Mycobacterium tuberculosis Rv1687c (Probable conserved ATP-binding protein ABC transporter)

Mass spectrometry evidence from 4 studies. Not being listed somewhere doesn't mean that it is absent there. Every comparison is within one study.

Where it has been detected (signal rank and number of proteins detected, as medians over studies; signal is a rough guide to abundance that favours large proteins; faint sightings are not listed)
cultured cells; no. 1300 of 1900 (3 studies, 330 to 1300)

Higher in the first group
DETA/NO (2 h) vs untreated, in Mycobacterium tuberculosis H37Rv cultured in Middlebrook 7H9 broth: 24-fold (n=3)
DETA/NO (6 h) vs untreated, in Mycobacterium tuberculosis H37Rv cultured in Middlebrook 7H9 broth: 8.5-fold (n=3)
DETA/NO (20 h) vs untreated, in Mycobacterium tuberculosis H37Rv cultured in Middlebrook 7H9 broth: 14-fold (n=3)
acid stress pH 4.5 vs pH 6.5, in cell lysate of Mycobacterium tuberculosis clinical isolate S169 cultures: 2.2-fold (n=3)

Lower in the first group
clinical isolate (SW series) vs H37Rv, in Mycobacterium tuberculosis cultures: 18-fold (n=2)